# Cavia porcellus NifU_N domain-containing protein (ISCU)

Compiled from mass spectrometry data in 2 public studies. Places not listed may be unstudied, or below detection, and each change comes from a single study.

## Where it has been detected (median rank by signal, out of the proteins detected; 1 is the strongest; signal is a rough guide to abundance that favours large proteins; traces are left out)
retina; rank 3100 of 6600 (1 study)
sclera; rank 3200 of 6100 (1 study)
choroid; rank 3500 of 6700 (1 study)

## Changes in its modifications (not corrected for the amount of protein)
S29 phosphorylation (XP_003477876.1): aortic constriction plus isoproterenol heart failure vs sham control — left ventricle free wall of guinea pig hearts — 1.3× higher (n=4)